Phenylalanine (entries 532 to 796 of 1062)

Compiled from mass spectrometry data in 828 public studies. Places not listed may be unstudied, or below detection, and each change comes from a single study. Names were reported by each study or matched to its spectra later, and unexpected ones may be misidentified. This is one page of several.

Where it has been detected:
- feces (Mus musculus with Bacteroides thetaiotaomicron with Collinsella aerofaciens with Eubacterium rectale with Parabacteroides distasonis with Edwardsiella tarda with Clostridium sporogenes): 1 study
- feces (Mus musculus with Bacteroides thetaiotaomicron): 1 study
- feces (Mus musculus with Anaerostipes sp.): 1 study
- feces (Mus musculus with Citrobacter portucalensis): 1 study
- blood serum (Mus musculus with Bacteroides thetaiotaomicron with Collinsella aerofaciens with Eubacterium rectale with Parabacteroides distasonis with Edwardsiella tarda): 1 study
- blood serum (Mus musculus with Bacteroides thetaiotaomicron with Collinsella aerofaciens with Eubacterium rectale with Parabacteroides distasonis with Edwardsiella tarda with Clostridium sporogenes): 1 study
- blood serum (Mus musculus with Bacteroides thetaiotaomicron): 1 study
- blood serum (Mus musculus with Clostridium sporogenes): 1 study
- blood serum (Mus musculus with Anaerostipes sp.): 1 study
- blood serum (Mus musculus with Citrobacter portucalensis): 1 study
- urine (Mus musculus with Bacteroides thetaiotaomicron with Collinsella aerofaciens with Eubacterium rectale with Parabacteroides distasonis with Edwardsiella tarda): 1 study
- urine (Mus musculus with Bacteroides thetaiotaomicron with Collinsella aerofaciens with Eubacterium rectale with Parabacteroides distasonis with Edwardsiella tarda with Clostridium sporogenes): 1 study
- urine (Mus musculus with Bacteroides thetaiotaomicron): 1 study
- urine (Mus musculus with Anaerostipes sp.): 1 study
- urine (Mus musculus with Citrobacter portucalensis): 1 study
- blood plasma (Mus musculus with Plasmodium chabaudi): 1 study
- podocytes (Mus musculus): 1 study
- medulla (Mus musculus): 1 study
- midbrain (Mus musculus): 1 study
- olfactory bulb (Mus musculus): 1 study
- pons (Mus musculus): 1 study
- thalamus (Mus musculus): 1 study
- basal ganglia (Mus musculus): 1 study
- macrophages (Mus musculus): 1 study
- macrophages (Mus musculus with Homo sapiens): 1 study
- peritoneal macrophages (Mus musculus with Homo sapiens): 1 study
- duodenum (Mus musculus): 1 study
- skeletal muscle (tibialis anterior) (Mus musculus): 1 study
- skeletal muscle (upper arm) (Mus musculus): 1 study
- 4T1 cells (Mus musculus): 1 study
- cecum (Mus musculus with Escherichia coli): 1 study
- hematopoietic stem and progenitor cells (Mus musculus): 1 study
- tumor-infiltrating neutrophils (Mus musculus): 1 study
- cecum (Mus musculus with microbial community): 1 study
- intestinal epithelial cells (Mus musculus): 1 study
- Fh1fl/fl cells (Mus musculus): 1 study
- Fh1-/- cells (Mus musculus): 1 study
- kidney epithelial cells (Mus musculus): 1 study
- subcutaneous adipose tissue (Mus musculus): 1 study
- mesenchymal stem cells (Mus musculus): 1 study
- spleen B cells (Mus musculus): 1 study
- tumor-associated myeloid cells (Mus musculus): 1 study
- blood CD8+ T cells (Mus musculus): 1 study
- spleen and lymph node CD8+ T cells (Mus musculus): 1 study
- cecal contents (Mus musculus with Eggerthella lenta): 1 study
- large intestine contents (Mus musculus): 1 study
- large intestine contents (Mus musculus with Eggerthella lenta): 1 study
- small intestine contents (Mus musculus with Eggerthella lenta): 1 study
- dorsal vagal complex (Mus musculus): 1 study
- choroid plexus (Mus musculus): 1 study
- peripheral blood mononuclear cells (Mus musculus): 1 study
- spleen macrophages (Mus musculus): 1 study
- liver macrophages (Mus musculus): 1 study
- dorsal root ganglion (Mus musculus): 1 study
- cultured kidney cells (Mus musculus): 1 study
- fetal heart (Mus musculus): 1 study
- HY19636 cells (Mus musculus): 1 study
- MEL cells (Mus musculus): 1 study
- erythroid progenitor cells (Mus musculus): 1 study
- brainstem (Mus musculus): 1 study
- embryonic liver (Mus musculus): 1 study
- embryonic cerebrospinal fluid (Mus musculus): 1 study
- colon mucosa (Mus musculus): 1 study
- extraocular muscle (Mus musculus): 1 study
- CAR-T cells (Mus musculus): 1 study
- CD8 CAR-T cells (Mus musculus): 1 study
- bladder (Mus musculus): 1 study
- pancreas (Mus musculus): 1 study
- thymus (Mus musculus): 1 study
- tongue (Mus musculus): 1 study
- microglia (Mus musculus): 1 study
- stomach contents (Mus musculus): 1 study
- proximal small intestine contents (Mus musculus): 1 study
- mid small intestine contents (Mus musculus): 1 study
- distal small intestine contents (Mus musculus): 1 study
- white adipose tissue (Mus musculus): 1 study
- amygdala (Mus musculus): 1 study
- feces (Mus musculus with Limosilactobacillus reuteri): 1 study
- bronchoalveolar lavage fluid (Mus musculus): 1 study
- bone marrow-derived macrophages (Mus musculus with Escherichia coli): 1 study
- extensor digitorum longus muscle (Mus musculus): 1 study
- lung tumor-derived cell lines (Mus musculus): 1 study
- MPNST cell lines (Mus musculus): 1 study
- 3T3-L1 cells (Mus musculus): 1 study
- HY15549 cells (Mus musculus): 1 study
- astrocytes (Mus musculus): 1 study
- portal vein plasma (Mus musculus): 1 study
- small cell lung cancer cells (Mus musculus): 1 study
- T cells (Mus musculus): 1 study
- splenic Tfh cells (Mus musculus): 1 study
- edible part (Musa acuminata): 1 study
- several tissues (Nephrolepis auriculata): 1 study
- plant tissue (Nerium oleander): 1 study
- several tissues (Nyssa sinensis): 1 study
- edible part (Ocimum basilicum): 1 study
- whole body (Oncorhynchus mykiss): 1 study
- head (Oncorhynchus mykiss): 1 study
- blood serum (Oncorhynchus mykiss): 1 study
- dried herb (Origanum vulgare): 1 study
- ear (Oryctolagus cuniculus): 1 study
- skeletal muscle (Oryctolagus cuniculus): 1 study
- caryopsis (Oryza sativa): 1 study
- seed (Oryza sativa): 1 study
- mixed tissues (Oryza sativa): 1 study
- whole plant (Oryza sativa): 1 study
- flag leaf (Oryza sativa): 1 study
- several tissues (Osmanthus fragrans): 1 study
- rumen fluid (Ovis aries): 1 study
- spent coffee grounds (Paenibacillus alvei): 1 study
- spent coffee grounds (Paenibacillus peoriae): 1 study
- spent coffee grounds (Paenibacillus polymyxa): 1 study
- leaf (Panicum maximum): 1 study
- plant tissue (Perilla frutescens): 1 study
- fruit (Persea americana): 1 study
- plant tissue (Persicaria chinensis): 1 study
- dried herb (Petroselinum crispum): 1 study
- cultured cells (Phaeodactylum tricornutum): 1 study
- seed (Phaseolus lunatus): 1 study
- fruit (Phoenix dactylifera): 1 study
- plant tissue (Phyllostachys edulis): 1 study
- fruit (Physalis pruinosa): 1 study
- plant tissue (Pinellia ternata): 1 study
- seed (Pisum sativum): 1 study
- plant tissue (Pithecellobium dulce): 1 study
- red blood cells (Plasmodium falciparum with Homo sapiens): 1 study
- cultured cells (Plasmodium falciparum): 1 study
- infected red blood cells (Plasmodium falciparum): 1 study
- plant tissue (Platycodon grandiflorus): 1 study
- plant tissue (Pleuropterus multiflorus): 1 study
- leaf (Populus tremula x Populus tremuloides): 1 study
- cultured cells (Porphyromonas gingivalis): 1 study
- gallbladder (Primates): 1 study
- cherry (Prunus avium): 1 study
- plant tissue (Prunus persica): 1 study
- edible part (Prunus persica): 1 study
- cultured cells (Pseudo-nitzschia multistriata): 1 study
- cultured cells (Pseudomonas aeruginosa): 1 study
- fruit (Psidium guajava): 1 study
- several tissues (Pterocarpus macrocarpus): 1 study
- several tissues (Punica granatum): 1 study
- plant tissue (Quercus aliena): 1 study
- acorn (Quercus ilex): 1 study
- several tissues (Raphanus sativus): 1 study
- root (Raphanus sativus): 1 study
- feces (Rattus norvegicus): 1 study
- cecal contents (Rattus norvegicus): 1 study
- duodenum (Rattus norvegicus): 1 study
- ileum (Rattus norvegicus): 1 study
- placenta (Rattus norvegicus): 1 study
- kidney cortex (Rattus norvegicus): 1 study
- kidney outer medulla (Rattus norvegicus): 1 study
- amniotic fluid (Rattus norvegicus): 1 study
- retina (Rattus norvegicus): 1 study
- renal medulla (Rattus norvegicus): 1 study
- cecum (Rattus norvegicus): 1 study
- H9c2 cells (Rattus norvegicus): 1 study
- esophageal epithelium (Rattus norvegicus): 1 study
- gastrocnemius muscle (Rattus norvegicus): 1 study
- kidney (Rattus norvegicus): 1 study
- brown adipose tissue (Rattus norvegicus): 1 study
- white adipose tissue (Rattus norvegicus): 1 study
- cortex (Rattus norvegicus): 1 study
- skeletal muscle (vastus lateralis) (Rattus norvegicus): 1 study
- colon (Rattus norvegicus): 1 study
- spleen (Rattus norvegicus): 1 study
- ovary (Rattus norvegicus): 1 study
- small intestine (Rattus norvegicus): 1 study
- vena cava (Rattus norvegicus): 1 study
- cerebrospinal fluid (Rattus norvegicus): 1 study
- cerebral cortex (Rattus norvegicus): 1 study
- mesenchymal stem cells (Rattus norvegicus): 1 study
- pelvic floor muscle (Rattus sp.): 1 study
- feces (Rhinoceros unicornis): 1 study
- plant tissue (Rhynchosia volubilis): 1 study
- plant tissue (Robinia pseudoacacia): 1 study
- plant tissue (Rosa multiflora): 1 study
- plant tissue (Rostellularia procumbens): 1 study
- fruit (Rubus idaeus): 1 study
- cultured cells (Ruegeria pomeroyi): 1 study
- mixed tissues (Sagittaria trifolia): 1 study
- plant tissue (Salix chienii): 1 study
- salmon (Salmo salar): 1 study
- herb (Salvia officinalis): 1 study
- herb (Salvia rosmarinus): 1 study
- plant tissue (Schisandra chinensis): 1 study
- plant tissue (Scutellaria barbata): 1 study
- plant tissue (Sedum alfredii): 1 study
- cultured cells (Sinorhizobium meliloti): 1 study
- leaf (Sisymbrium officinale): 1 study
- ovary (Solanum lycopersicum): 1 study
- tomato paste (Solanum lycopersicum): 1 study
- petiole (Solanum lycopersicum): 1 study
- stem (Solanum lycopersicum): 1 study
- seed (Solanum lycopersicum with Solanum pimpinellifolium): 1 study
- edible part (Solanum lycopersicum): 1 study
- plant tissue (Solanum nigrum): 1 study
- edible part (Solanum tuberosum): 1 study
- edible part (Spinacia oleracea): 1 study
- plant tissue (Stachyurus yunnanensis): 1 study
- plant tissue (Stemona japonica): 1 study
- cultured cells (Streptococcus gordonii): 1 study
- cultured cells (Streptococcus oralis): 1 study
- pork muscle (Sus scrofa): 1 study
- feces (Sus scrofa): 1 study
- feces (Sus scrofa with Escherichia coli): 1 study
- liver (Sus scrofa): 1 study
- kidney perfusate (Sus scrofa): 1 study
- urine (Sus scrofa): 1 study
- cultured cells (Synechocystis sp. PCC 6803): 1 study
- mixed tissues (Syzygium hancei): 1 study
- plant tissue (Tamarindus indica): 1 study
- blood plasma (Tamiasciurus hudsonicus): 1 study
- mixed tissues (Taxus wallichiana): 1 study
- larva (Tenebrio molitor): 1 study
- chocolate (Theobroma cacao): 1 study
- root (Thesium chinense): 1 study
- haustorium (Thesium chinense): 1 study
- herb (Thymus vulgaris): 1 study
- mixed tissues (Toxicodendron succedaneum): 1 study
- cultured cells (Toxoplasma gondii): 1 study
- tachyzoites (Toxoplasma gondii): 1 study
- bradyzoite tissue cysts (Toxoplasma gondii): 1 study
- several tissues (Triticum aestivum): 1 study
- bread (Triticum aestivum): 1 study
- flour (Triticum aestivum): 1 study
- grain (Triticum aestivum): 1 study
- flag leaf (Triticum aestivum): 1 study
- flour (Triticum durum): 1 study
- grain (Triticum durum): 1 study
- cultured cells (Trypanosoma brucei brucei): 1 study
- fruit (Vaccinium corymbosum): 1 study
- cranberry juice (Vaccinium macrocarpon): 1 study
- cultured cells (Vibrio cholerae): 1 study
- seed (Vigna angularis): 1 study
- cowpea seeds (Vigna unguiculata): 1 study
- seed (Vigna unguiculata): 1 study
- green grape (Vitis vinifera): 1 study
- tadpole (Xenopus tropicalis): 1 study
- tail (Xenopus tropicalis): 1 study
- whole tadpole (Xenopus tropicalis): 1 study
- silage (Zea mays): 1 study
- grain (Zea mays): 1 study
- several tissues (Zea mays): 1 study
- endosperm (Zea mays): 1 study
- leaf (Zea mays with Cochliobolus heterostrophus): 1 study
- edible part (Zea mays): 1 study
- gut (microbial community with Mus musculus): 1 study
- small intestine contents (microbial community with Mus musculus): 1 study
- cecal contents (microbial community with Mus musculus): 1 study
- gut microbiome culture (microbial community): 1 study
- feces (microbial community): 1 study
- teriyaki sauce (microbial community): 1 study
- sea surface microlayer (microbial community): 1 study
- kelp forest seawater (microbial community): 1 study
- mattress dust (microbial community): 1 study
- eutrophic fishpond (microbial community): 1 study
- river water (microbial community): 1 study
- built environment surfaces (microbial community): 1 study
- stromatolite mat (microbial community): 1 study
- dental plaque (microbial community with Homo sapiens): 1 study
- feces (microbial community with Canis lupus familiaris): 1 study
- small intestine lumen (microbial community with Homo sapiens): 1 study
- stool (microbial community with Homo sapiens): 1 study
- coastal seawater (microbial community): 1 study
- open ocean seawater (microbial community): 1 study